Proteome of Saccharomyces cerevisiae after 20 h of glucose starvation compared with growth on glucose

Haploid budding yeast growing exponentially on glucose were transferred to synthetic medium without glucose and kept for 20 hours, long enough to enter an early quiescent state. They are compared with cells still growing on glucose. Without glucose, yeast must respire stored and non-fermentable carbon, which requires derepression of many metabolic genes.

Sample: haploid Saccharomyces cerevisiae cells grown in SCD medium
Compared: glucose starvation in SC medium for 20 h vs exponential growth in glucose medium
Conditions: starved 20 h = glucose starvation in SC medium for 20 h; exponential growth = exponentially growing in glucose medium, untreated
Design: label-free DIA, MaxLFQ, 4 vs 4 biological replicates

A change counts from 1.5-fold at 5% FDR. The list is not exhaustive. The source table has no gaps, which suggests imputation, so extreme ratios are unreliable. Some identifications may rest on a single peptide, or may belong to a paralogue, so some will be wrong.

Of 3308 proteins tested, 82 were higher and 67 lower in “starved 20 h” than in “exponential growth”.

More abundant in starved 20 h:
{"Gene": "ADY2", "Name": "Accumulation of dyads protein 2", "Factor": "98×"}
{"Gene": "SPG4", "Name": "", "Factor": "76×"}
{"Gene": "GRE1", "Name": "Protein GRE1", "Factor": "44×"}
{"Gene": "TMA10", "Name": "Translation machinery-associated protein 10", "Factor": "29×"}
{"Gene": "CTA1", "Name": "Peroxisomal catalase A", "Factor": "21×"}
{"Gene": "PCK1", "Name": "Phosphoenolpyruvate carboxykinase (ATP)", "Factor": "17×"}
{"Gene": "RGI2", "Name": "", "Factor": "16×"}
{"Gene": "HSP30", "Name": "30 kDa heat shock protein", "Factor": "13×"}
{"Gene": "SPS19", "Name": "Peroxisomal 2,4-dienoyl-CoA reductase SPS19 [(3E)-enoyl-CoA-producing]", "Factor": "13×"}
{"Gene": "SPG1", "Name": "", "Factor": "13×"}
{"Gene": "IDP2", "Name": "Isocitrate dehydrogenase [NADP] cytoplasmic", "Factor": "13×"}
{"Gene": "ACS1", "Name": "Acetyl-coenzyme A synthetase 1", "Factor": "11×"}
{"Gene": "HXT5", "Name": "Probable glucose transporter HXT5", "Factor": "11×"}
{"Gene": "ATO2", "Name": "Ammonia transport outward protein 2", "Factor": "9.5×"}
{"Gene": "ICL1", "Name": "Isocitrate lyase", "Factor": "9×"}
{"Gene": "YNL194C", "Name": "Uncharacterized plasma membrane protein YNL194C", "Factor": "8.6×"}
{"Gene": "ECI1", "Name": "3,2-trans-enoyl-CoA isomerase", "Factor": "8.5×"}
{"Gene": "FOX2", "Name": "Peroxisomal hydratase-dehydrogenase-epimerase", "Factor": "8.1×"}
{"Gene": "AIM17", "Name": "Probable oxidoreductase AIM17", "Factor": "7.8×"}
{"Gene": "CIT3", "Name": "Citrate synthase 3, mitochondrial", "Factor": "7.7×"}
{"Gene": "YNL195C", "Name": "Uncharacterized protein YNL195C", "Factor": "7.7×"}
{"Gene": "YAT2", "Name": "Carnitine O-acetyltransferase YAT2", "Factor": "7.3×"}
{"Gene": "MLS1", "Name": "", "Factor": "7.2×"}
{"Gene": "POT1", "Name": "3-ketoacyl-CoA thiolase, peroxisomal", "Factor": "6.5×"}
{"Gene": "FAA2", "Name": "Long-chain-fatty-acid--CoA ligase 2", "Factor": "5.8×"}
{"Gene": "MDH2", "Name": "Malate dehydrogenase, cytoplasmic", "Factor": "5.6×"}
{"Gene": "PAI3", "Name": "Protease A inhibitor 3", "Factor": "5.5×"}
{"Gene": "LEE1", "Name": "Zinc finger protein LEE1", "Factor": "5.4×"}
{"Gene": "CRC1", "Name": "Mitochondrial carnitine carrier", "Factor": "5.3×"}
{"Gene": "ICL2", "Name": "Mitochondrial 2-methylisocitrate lyase ICL2", "Factor": "5.2×"}
{"Gene": "BDH2", "Name": "Probable diacetyl reductase [(R)-acetoin forming] 2", "Factor": "5.1×"}
{"Gene": "FMP45", "Name": "SUR7 family protein FMP45", "Factor": "4.6×"}
{"Gene": "CAT8", "Name": "Regulatory protein CAT8", "Factor": "4.4×"}
{"Gene": "YAT1", "Name": "Putative mitochondrial carnitine O-acetyltransferase", "Factor": "4.1×"}
{"Gene": "RGI1", "Name": "", "Factor": "4×"}
{"Gene": "PUT1", "Name": "Proline dehydrogenase, mitochondrial", "Factor": "3.9×"}
{"Gene": "GDH2", "Name": "NAD-specific glutamate dehydrogenase", "Factor": "3.7×"}
{"Gene": "PDH1", "Name": "Probable 2-methylcitrate dehydratase", "Factor": "3.6×"}
{"Gene": "IGD1", "Name": "Inhibitor of glycogen debranching 1", "Factor": "3.6×"}
{"Gene": "ATG8", "Name": "", "Factor": "3.3×"}
{"Gene": "ALD4", "Name": "Potassium-activated aldehyde dehydrogenase, mitochondrial", "Factor": "3.2×"}
{"Gene": "HBT1", "Name": "Protein HBT1", "Factor": "3×"}
{"Gene": "PIR3", "Name": "", "Factor": "2.8×"}
{"Gene": "POX1", "Name": "Acyl-coenzyme A oxidase", "Factor": "2.7×"}
{"Gene": "OM45", "Name": "Mitochondrial outer membrane protein OM45", "Factor": "2.6×"}
{"Gene": "ATH1", "Name": "Periplasmic acid trehalase ATH1", "Factor": "2.5×"}
{"Gene": "PEX11", "Name": "Peroxisomal membrane protein PMP27", "Factor": "2.5×"}
{"Gene": "ACH1", "Name": "Acetyl-CoA hydrolase", "Factor": "2.5×"}
{"Gene": "HMX1", "Name": "Heme-binding protein HMX1", "Factor": "2.5×"}
{"Gene": "MBR1", "Name": "", "Factor": "2.5×"}
{"Gene": "JEN1", "Name": "Carboxylic acid transporter protein homolog", "Factor": "2.4×"}
{"Gene": "NQM1", "Name": "Transaldolase NQM1", "Factor": "2.3×"}
{"Gene": "CIT2", "Name": "Citrate synthase, peroxisomal", "Factor": "2.3×"}
{"Gene": "NCE102", "Name": "Non-classical export protein 2", "Factor": "2.3×"}
{"Gene": "YHR138C", "Name": "Uncharacterized protein YHR138C", "Factor": "2.2×"}
{"Gene": "CYB2", "Name": "L-lactate dehydrogenase (cytochrome)", "Factor": "2.1×"}
{"Gene": "ZPS1", "Name": "Protein ZPS1", "Factor": "2.1×"}
{"Gene": "YHR097C", "Name": "Uncharacterized protein YHR097C", "Factor": "1.9×"}
{"Gene": "AZF1", "Name": "Transcription factor AZF1", "Factor": "1.9×"}
{"Gene": "STF2", "Name": "ATPase-stabilizing factor 15 kDa protein", "Factor": "1.9×"}
{"Gene": "GUT2", "Name": "Glycerol-3-phosphate dehydrogenase, mitochondrial", "Factor": "1.9×"}
{"Gene": "ATO3", "Name": "Ammonia transport outward protein 3", "Factor": "1.9×"}
{"Gene": "GAP1", "Name": "General amino-acid permease GAP1", "Factor": "1.8×"}
{"Gene": "CAR1", "Name": "Arginase", "Factor": "1.8×"}
{"Gene": "MSC1", "Name": "Meiotic sister chromatid recombination protein 1", "Factor": "1.8×"}
{"Gene": "TES1", "Name": "Peroxisomal acyl-coenzyme A thioester hydrolase 1", "Factor": "1.8×"}
{"Gene": "ARO10", "Name": "Transaminated amino acid decarboxylase", "Factor": "1.8×"}
{"Gene": "YDR262W", "Name": "FAS1 domain-containing protein YDR262W", "Factor": "1.7×"}
{"Gene": "ISU1", "Name": "Iron sulfur cluster assembly protein 1, mitochondrial", "Factor": "1.7×"}
{"Gene": "DBP1", "Name": "", "Factor": "1.7×"}
{"Gene": "CYC7", "Name": "Cytochrome c isoform 2", "Factor": "1.7×"}
{"Gene": "GPA2", "Name": "Guanine nucleotide-binding protein alpha-2 subunit", "Factor": "1.7×"}
{"Gene": "PRB1", "Name": "Cerevisin", "Factor": "1.7×"}
{"Gene": "YPK2", "Name": "Serine/threonine-protein kinase YPK2/YKR2", "Factor": "1.7×"}
{"Gene": "PRP31", "Name": "Pre-mRNA-processing factor 31", "Factor": "1.7×"}
{"Gene": "ZRT3", "Name": "Zinc-regulated transporter 3", "Factor": "1.6×"}
{"Gene": "CIT1", "Name": "Citrate synthase, mitochondrial", "Factor": "1.6×"}
{"Gene": "HFD1", "Name": "Fatty aldehyde dehydrogenase HFD1", "Factor": "1.6×"}
{"Gene": "SAF1", "Name": "SCF-associated factor 1", "Factor": "1.6×"}
{"Gene": "SUR1", "Name": "Mannosyl phosphorylinositol ceramide synthase SUR1", "Factor": "1.6×"}
{"Gene": "DCS2", "Name": "Inactive diphosphatase DCS2", "Factor": "1.5×"}
{"Gene": "PDR12", "Name": "ATP-dependent permease PDR12", "Factor": "1.5×"}

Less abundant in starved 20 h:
{"Gene": "AAH1", "Factor": "9.6×"}
{"Gene": "SPE1", "Factor": "5.4×"}
{"Gene": "FUI1", "Factor": "5.1×"}
{"Gene": "MLF3", "Factor": "4.6×"}
{"Gene": "FCY2", "Factor": "4.2×"}
{"Gene": "PST1", "Factor": "4×"}
{"Gene": "EXG1", "Factor": "4×"}
{"Gene": "IMD2", "Factor": "3.6×"}
{"Gene": "HIP1", "Factor": "3.4×"}
{"Gene": "SSA4", "Factor": "3×"}
{"Gene": "CPR2", "Factor": "2.8×"}
{"Gene": "STE2", "Factor": "2.7×"}
{"Gene": "DOT6", "Factor": "2.7×"}
{"Gene": "FET4", "Factor": "2.7×"}
{"Gene": "HXT4", "Factor": "2.6×"}
{"Gene": "DRE2", "Factor": "2.6×"}
{"Gene": "TDH1", "Factor": "2.5×"}
{"Gene": "TYW1", "Factor": "2.5×"}
{"Gene": "STE6", "Factor": "2.4×"}
{"Gene": "DIP5", "Factor": "2.4×"}
{"Gene": "MSN4", "Factor": "2.3×"}
{"Gene": "SKN1", "Factor": "2.3×"}
{"Gene": "YPR127W", "Factor": "2.2×"}
{"Gene": "LYP1", "Factor": "2.2×"}
{"Gene": "INA1", "Factor": "2.2×"}
{"Gene": "GDS1", "Factor": "2.2×"}
{"Gene": "HEM1", "Factor": "2.2×"}
{"Gene": "VHT1", "Factor": "2.1×"}
{"Gene": "RNR1", "Factor": "2.1×"}
{"Gene": "FLC1", "Factor": "2.1×"}
{"Gene": "SST2", "Factor": "2.1×"}
{"Gene": "KRE6", "Factor": "2.1×"}
{"Gene": "PIR1", "Factor": "2×"}
{"Gene": "MEU1", "Factor": "2×"}
{"Gene": "BIO2", "Factor": "2×"}
{"Gene": "BRL1", "Factor": "2×"}
{"Gene": "OLE1", "Factor": "1.9×"}
{"Gene": "SWI5", "Factor": "1.9×"}
{"Gene": "RMT2", "Factor": "1.9×"}
{"Gene": "TAT1", "Factor": "1.9×"}
{"Gene": "TOD6", "Factor": "1.9×"}
{"Gene": "PBP2", "Factor": "1.9×"}
{"Gene": "STB1", "Factor": "1.9×"}
{"Gene": "GNP1", "Factor": "1.9×"}
{"Gene": "GPH1", "Factor": "1.8×"}
{"Gene": "ERG11", "Factor": "1.8×"}
{"Gene": "RAD51", "Factor": "1.8×"}
{"Gene": "BOL1", "Factor": "1.8×"}
{"Gene": "ITR1", "Factor": "1.8×"}
{"Gene": "ACE2", "Factor": "1.8×"}
{"Gene": "MET10", "Factor": "1.8×"}
{"Gene": "LCB4", "Factor": "1.7×"}
{"Gene": "YLR407W", "Factor": "1.7×"}
{"Gene": "CHS2", "Factor": "1.7×"}
{"Gene": "ERG3", "Factor": "1.7×"}
{"Gene": "GCG1", "Factor": "1.7×"}
{"Gene": "BAP2", "Factor": "1.7×"}
{"Gene": "CPA1", "Factor": "1.7×"}
{"Gene": "ALD3", "Factor": "1.7×"}
{"Gene": "OSH3", "Factor": "1.6×"}
{"Gene": "SCS7", "Factor": "1.6×"}
{"Gene": "MET5", "Factor": "1.6×"}
{"Gene": "ALK1", "Factor": "1.6×"}
{"Gene": "UBC6", "Factor": "1.6×"}
{"Gene": "CHS3", "Factor": "1.6×"}
{"Gene": "TOS7", "Factor": "1.6×"}
{"Gene": "MPT5", "Factor": "1.5×"}

Enzymes for the glyoxylate cycle and gluconeogenesis (ICL1, MLS1, PCK1, MDH2), peroxisomal fatty-acid oxidation (FOX2, POT1, ECI1, SPS19), catalase A and the carnitine shuttle (YAT2, CRC1) rise strongly after 20 h without glucose. Adenine deaminase and many nutrient permeases (FUI1, FCY2, HIP1, DIP5, LYP1) fall.